# Pseudomonas aeruginosa folE2 GTP cyclohydrolase 1 2

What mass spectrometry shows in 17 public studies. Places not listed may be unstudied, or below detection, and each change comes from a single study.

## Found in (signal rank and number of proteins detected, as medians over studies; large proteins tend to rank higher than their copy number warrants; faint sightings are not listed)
* cultured cells (Pseudomonas aeruginosa with Pseudomonas phage phiKZ)	#570 of 3000 (2 studies, 420 to 710)
* cultured cells (Pseudomonas aeruginosa with Pseudomonas phage WCHPA-P1)	#660 of 3400 (1 study)
* cultured cells	#660 of 2700 (15 studies, middle half 590 to 830)
* pellicle biofilm	#600 of 1800 (1 study)
* intracellular in epithelial cells (Pseudomonas aeruginosa with Homo sapiens)	#1100 of 4200 (1 study)

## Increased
* 10 µM calprotectin vs untreated [Pseudomonas aeruginosa PA14 cells grown in metal-replete chemically defined medium]: 4.6-fold (n=5)